Positive-mode lipids of 18-month-old wild-type male mouse liver (Alb-Cre controls)

Pieces of liver from 18-month-old male mice expressing albumin-Cre with a normal Sart1 gene were profiled by reversed-phase LC-MS lipidomics in positive ion mode after MTBE extraction. They are the age-matched reference for liver tumours arising in mice whose hepatocytes lack SART1, a tri-snRNP component required for spliceosome assembly. This mode chiefly detects triacylglycerols, cholesteryl esters, sphingomyelins and related neutral or zwitterionic lipids.

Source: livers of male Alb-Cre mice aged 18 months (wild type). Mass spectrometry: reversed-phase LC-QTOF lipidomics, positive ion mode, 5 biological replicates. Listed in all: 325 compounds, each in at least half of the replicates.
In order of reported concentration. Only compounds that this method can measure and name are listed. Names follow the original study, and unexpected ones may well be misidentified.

| rank | molecule |
| --- | --- |
| 1 | TG 16:0_18:1_18:2 |
| 2 | TG 16:0_18:1_18:1 |
| 3 | TG 16:1_18:1_18:2 |
| 4 | TG 18:1_18:1_18:2 |
| 5 | TG 16:0_18:1_20:2 |
| 6 | TG 16:0_16:1_18:1 |
| 7 | TG 18:1_18:2_18:2 |
| 8 | TG 16:0_16:1_18:2 |
| 9 | CE 18:1 |
| 10 | TG 16:0_18:2_18:3 |
| 11 | TG 16:0_18:1_20:1 |
| 12 | CE 20:4 |
| 13 | TG 16:0_16:0_18:1 |
| 14 | CE 22:6 |
| 15 | TG 18:1_18:2_18:3 |
| 16 | CE 20:5 |
| 17 | TG 16:0_18:1_20:4 |
| 18 | TG 16:1_16:1_18:2 |
| 19 | TG 16:0_18:2_20:4 |
| 20 | TG 18:1_18:1_20:4 |
| 21 | TG 18:1_18:1_20:1 |
| 22 | TG 14:0_16:1_18:1 |
| 23 | TG 16:0_18:0_18:1 |
| 24 | TG 18:1_18:2_20:1 |
| 25 | TG 18:1_18:2_20:2 |
| 26 | TG 16:1_18:1_22:5 |
| 27 | TG 16:0_18:2_22:5 |
| 28 | TG 16:0_18:2_22:6 |
| 29 | TG 14:0_16:0_18:1 |
| 30 | TG 16:0_17:1_18:1 |
| 31 | TG 17:1_18:1_18:1 |
| 32 | TG 16:0_18:1_22:1 |
| 33 | CE 18:2 |
| 34 | TG 16:0_18:1_20:0 |
| 35 | TG 16:1_17:1_18:1 |
| 36 | TG 17:0_18:1_18:1 |
| 37 | SM 40:1;O2 |
| 38 | TG 14:0_16:1_18:2 |
| 39 | TG 16:0_18:2_20:5 |
| 40 | LPC 18:0 |
| 41 | TG 18:1_18:2_22:6 |
| 42 | TG 56:8 |
| 43 | TG 17:1_18:1_18:2 |
| 44 | SM 42:2;O2 |
| 45 | TG 18:1_18:1_22:6 |
| 46 | TG 18:2_18:2_18:3 |
| 47 | LPC 16:0 |
| 48 | TG 18:1_18:1_22:4 |
| 49 | TG 16:1_18:2_22:6 |
| 50 | TG 18:1_20:1_20:1 |
| 51 | CAR 22:2 |
| 52 | DG 16:1_18:1 |
| 53 | TG 17:1_18:1_20:1 |
| 54 | DG 16:0_18:1 |
| 55 | SM 42:1;O2 |
| 56 | TG 16:1_16:1_18:3 |
| 57 | TG 18:2_18:2_20:5 |
| 58 | TG 18:1_20:1_20:3 |
| 59 | TG 16:0_16:0_22:6 |
| 60 | TG 18:1_18:2_22:1 |
| 61 | DG 18:1_18:1 |
| 62 | TG 16:0_17:0_18:1 |
| 63 | SM 34:1;O2 |
| 64 | TG 16:0_16:1_17:1 |
| 65 | TG 14:0_16:0_16:1 |
| 66 | DG 18:1_18:2 |
| 67 | CAR 18:0;O |
| 68 | TG 16:1_17:1_18:2 |
| 69 | TG 16:0_18:1_22:0 |
| 70 | LPC 20:4 |
| 71 | TG 18:2_18:2_22:6 |
| 72 | TG 17:1_18:1_20:2 |
| 73 | LPC 18:1 |
| 74 | CAR 20:2 |
| 75 | TG 15:0_16:0_18:1 |
| 76 | CAR 20:3 |
| 77 | CAR 16:1;O |
| 78 | TG 14:0_18:2_22:6 |
| 79 | SM 44:4;O2 |
| 80 | CAR 22:6 |
| 81 | TG 17:1_18:2_18:2 |
| 82 | LPC 18:2 |
| 83 | CAR 16:0;O |
| 84 | TG 16:0_18:1_24:1 |
| 85 | TG 14:1_16:0_16:1 |
| 86 | TG 17:0_18:1_20:1 |
| 87 | CAR 8:0 |
| 88 | SM 41:1;O2 |
| 89 | CAR 6:0 |
| 90 | LPC 22:6 |
| 91 | TG 16:0_20:4_22:6 |
| 92 | SM 38:1;O2 |
| 93 | DG 16:0_22:6 |
| 94 | SM 42:3;O2 |
| 95 | TG 14:0_16:0_18:0 |
| 96 | TG 15:0_16:1_18:2 |
| 97 | CAR 18:3 |
| 98 | TG 17:1_18:2_20:2 |
| 99 | TG 16:0_18:0_18:0 |
| 100 | TG 18:1_20:4_22:6 |
| 101 | CAR 10:0 |
| 102 | TG 18:1_20:2_22:6 |
| 103 | TG 60:9 |
| 104 | CAR 14:1;O |
| 105 | TG 14:1_16:1_18:2 |
| 106 | TG 16:0_18:1_19:0 |
| 107 | DG 16:0_20:4 |
| 108 | CAR 19:1 |
| 109 | TG 18:1_20:3_22:4 |
| 110 | CAR 12:1 |
| 111 | TG 10:0_16:0_18:2 |
| 112 | TG 14:0_16:0_16:0 |
| 113 | TG 18:2_18:3_22:6 |
| 114 | TG 16:0_18:1_18:2;O |
| 115 | SM 43:4;O2 |
| 116 | CAR 12:0;O |
| 117 | TG 18:1_20:1_22:4 |
| 118 | SM 40:2;O2 |
| 119 | DG 18:0_20:4 |
| 120 | SM 36:1;O2 |
| 121 | TG 12:0_16:1_18:2 |
| 122 | CAR 16:2 |
| 123 | TG 16:0_22:4_22:6 |
| 124 | TG 18:1_20:1_22:1 |
| 125 | TG 16:0_16:0_18:0 |
| 126 | TG 18:1_20:1_22:6 |
| 127 | SM 39:1;O2 |
| 128 | DG 18:2_18:2 |
| 129 | TG 18:2_18:2_20:2;O3 |
| 130 | DG 16:1_18:2 |
| 131 | TG 14:0_18:2_20:5 |
| 132 | TG 16:0_22:6_22:6 |
| 133 | CAR 12:0;O2 or CAR 14:0;O |
| 134 | TG 18:1_18:2_21:0 |
| 135 | TG 17:1_18:1_20:4 |
| 136 | TG 18:1_18:2_24:1 |
| 137 | SM 41:2;O2 |
| 138 | TG 14:0_18:2_18:4 |
| 139 | TG 14:0_16:0_22:6 |
| 140 | DG 18:1_20:4 |
| 141 | CAR 14:2 |
| 142 | CAR 18:1 |
| 143 | CAR 10:2 |
| 144 | TG 16:1_18:3_22:6 |
| 145 | CAR 12:0 |
| 146 | TG 18:1_20:1_22:3 |
| 147 | TG 18:1_19:0_20:3 |
| 148 | TG 16:0_20:5_22:6 |
| 149 | CAR 20:5 |
| 150 | TG 18:1_18:1_18:1;O |
| 151 | LPC 16:1 |
| 152 | TG 14:0_16:1_22:6 |
| 153 | TG 16:0_18:1_24:0 |
| 154 | SM 36:4;O2 |
| 155 | TG 17:1_18:2_20:4 |
| 156 | TG 16:0_18:1_8:0 |
| 157 | TG 14:0_14:0_20:4 |
| 158 | TG 50:2 |
| 159 | TG 10:0_16:0_18:1 |
| 160 | TG O-18:0_16:0_18:2 |
| 161 | TG 54:4 |
| 162 | CAR 18:0 |
| 163 | TG 17:0_18:1_20:4 |
| 164 | TG 17:1_18:2_18:3 |
| 165 | TG 18:1_18:1_21:0 |
| 166 | TG 15:0_18:1_22:6 |
| 167 | TG 16:1_17:2_18:2 |
| 168 | TG 15:0_16:0_16:1 |
| 169 | TG 18:1_18:1_24:0 |
| 170 | TG 18:1_18:1_18:2;O |
| 171 | TG 56:10 |
| 172 | TG 16:0_18:1_18:1;O |
| 173 | DG 16:0_16:1 |
| 174 | TG 14:0_16:1_17:1 |
| 175 | DG 18:1_22:6 |
| 176 | TG O-18:1_16:0_18:2 |
| 177 | TG 17:1_18:1_22:6 |
| 178 | TG 18:2_22:6_22:6 |
| 179 | TG O-16:0_16:0_22:4 |
| 180 | CAR 16:0 |
| 181 | TG 16:1_22:6_22:6 |
| 182 | SM 33:1;O2 |
| 183 | TG 18:2_22:4_22:6 |
| 184 | CAR 5:0;O |
| 185 | TG 15:1_16:1_18:2 |
| 186 | TG 14:0_16:1_18:4 |
| 187 | TG 18:1_22:4_22:6 |
| 188 | CAR 18:2 |
| 189 | LPC 20:2 |
| 190 | TG O-18:0_18:1_18:2 |
| 191 | TG O-18:0_18:1_20:4 |
| 192 | TG 17:0_18:1_22:5 |
| 193 | TG 16:0_18:2_18:2;O |
| 194 | DG 18:2_20:1 |
| 195 | TG 18:1_18:2_18:2;O |
| 196 | TG 17:1_18:1_22:3 |
| 197 | LPC 20:0 |
| 198 | TG O-16:0_16:0_18:1 |
| 199 | TG 17:0_18:1_22:6 |
| 200 | DG 18:1_20:1 |
| 201 | TG 18:1_22:6_22:6 |
| 202 | SM 37:1;O2 |
| 203 | TG 14:0_18:3_22:6 |
| 204 | TG 18:0_20:4_22:6 |
| 205 | LPC 20:1 |
| 206 | TG 15:0_18:2_22:6 |
| 207 | CAR 20:0 |
| 208 | CAR 22:5 |
| 209 | LPC 19:0 |
| 210 | TG O-20:1_16:0_18:1 |
| 211 | DG 18:2_20:2 |
| 212 | Sphingosine |
| 213 | TG 17:1_18:2_22:6 |
| 214 | TG 18:1_18:2_23:0 |
| 215 | TG 16:0_18:1_22:6;O |
| 216 | TG 18:1_22:4_22:5 |
| 217 | TG O-16:0_16:0_18:2 |
| 218 | BMP 18:2_22:6 |
| 219 | TG O-20:1_18:1_18:2 |
| 220 | TG O-18:0_16:0_18:1 |
| 221 | TG 13:0_16:1_18:2 |
| 222 | BMP 18:1_22:6 |
| 223 | TG 16:0_18:1_18:3;O |
| 224 | TG 16:0_18:2_9:0;CHO |
| 225 | SM 34:0;O2 |
| 226 | TG O-20:0_18:1_18:2 |
| 227 | TG 16:0_18:2_8:0 |
| 228 | TG 16:0_18:1_23:0 |
| 229 | TG 10:0_16:0_20:4 |
| 230 | SM 34:2;O2 |
| 231 | TG 18:1_22:1_22:4 |
| 232 | CAR 22:0 |
| 233 | TG 18:1_18:1_23:0 |
| 234 | TG 18:1_18:1_18:3;O |
| 235 | TG 18:2_18:2_23:0 |
| 236 | LPC 17:0 |
| 237 | DG 18:2_22:4 |
| 238 | TG 14:0_15:1_16:1 |
| 239 | TG 15:0_16:0_22:6 |
| 240 | TG 16:0_18:2_22:6;O |
| 241 | LPC 22:5 |
| 242 | TG 62:5 |
| 243 | TG 16:0_18:1_9:0;CHO |
| 244 | TG 18:1_20:3_24:0 |
| 245 | TG 18:1_18:2_8:0 |
| 246 | SM 36:2;O2 |
| 247 | BMP 22:6_22:6 |
| 248 | DG 14:0_18:2 |
| 249 | TG O-20:0_16:0_18:1 |
| 250 | CAR 16:1 |
| 251 | TG 16:0_18:1_26:0 |
| 252 | TG O-18:0_18:1_20:1 |
| 253 | DG 18:0_22:6 |
| 254 | CAR 18:1;O |
| 255 | TG O-18:0_18:0_22:4 |
| 256 | SM 40:0;O2 |
| 257 | DG 18:2_22:6 |
| 258 | SM 35:4;O2 |
| 259 | TG 16:1_18:2_8:0 |
| 260 | TG 14:0_22:6_22:6 |
| 261 | TG 12:0_12:1_16:0 |
| 262 | TG 50:3 |
| 263 | TG 10:0_18:2_18:2 |
| 264 | TG 18:1_18:1_26:0 |
| 265 | SM 43:1;O2 |
| 266 | DG 18:1_22:5 |
| 267 | SM 35:1;O2 |
| 268 | TG O-16:1_18:1_18:2 |
| 269 | DG 16:1_22:6 |
| 270 | TG 16:0_22:6_8:0 |
| 271 | DG 18:2_18:3 |
| 272 | TG O-20:0_18:1_20:1 |
| 273 | DG 18:1_22:4 |
| 274 | DG 17:1_18:1 |
| 275 | TG 16:0_20:4_8:0 |
| 276 | TG 20:2_22:6_22:6 |
| 277 | TG O-20:0_16:0_20:1 |
| 278 | TG 59:9 |
| 279 | TG 12:1_16:0_22:6 |
| 280 | SM 43:2;O2 |
| 281 | TG O-18:0_16:0_18:0 |
| 282 | DG 20:1_20:4 |
| 283 | DG 16:1_20:4 |
| 284 | BMP 22:5_22:6 |
| 285 | LPC 18:3 |
| 286 | LPC 22:0 |
| 287 | TG 18:1_18:1_25:0 |
| 288 | TG 20:4_22:6_22:6 |
| 289 | SM 42:0;O2 |
| 290 | TG 16:0_18:1_25:0 |
| 291 | TG O-20:0_18:0_22:4 |
| 292 | CAR 14:0 |
| 293 | TG 55:9 |
| 294 | TG 15:2_16:0_22:6 |
| 295 | DG 16:2_18:2 |
| 296 | SM 32:1;O2 |
| 297 | DG 18:1_24:6 |
| 298 | CAR 14:1 |
| 299 | TG O-20:1_20:1_20:1 |
| 300 | DG 16:0_17:1 |
| 301 | TG 16:1_18:2_16:1;O |
| 302 | DG 18:1_24:5 |
| 303 | CAR 18:2;O |
| 304 | SM 38:0;O2 |
| 305 | SM 36:0;O2 |
| 306 | DG 17:1_18:2 |
| 307 | DG 17:0_18:1 |
| 308 | DG 18:1_22:1 |
| 309 | DG 15:0_18:2 |
| 310 | DG 18:2_22:1 |
| 311 | DG 18:2_24:6 |
| 312 | LPC 22:1 |
| 313 | DG 18:2_19:0 |
| 314 | DG 18:1_22:3 |
| 315 | TG 16:0_18:1_8:0;CHO |
| 316 | DG 20:4_22:6 |
| 317 | DG 17:0_20:4 |
| 318 | DG 17:0_22:6 |
| 319 | TG 22:4_22:6_22:6 |
| 320 | DG 20:3_22:6 |
| 321 | DG 18:1_19:0 |
| 322 | DG 18:1_24:4 |
| 323 | DG 15:0_20:4 |
| 324 | SM 42:4;O2 |
| 325 | DG 18:1_24:1 |

Storage lipids dominate: triacylglycerols with palmitate, oleate and linoleate and cholesteryl esters of oleate, arachidonate and docosahexaenoate are near the top. Long-chain sphingomyelins such as SM 40:1 and SM 42:2 are the most prominent sphingolipids.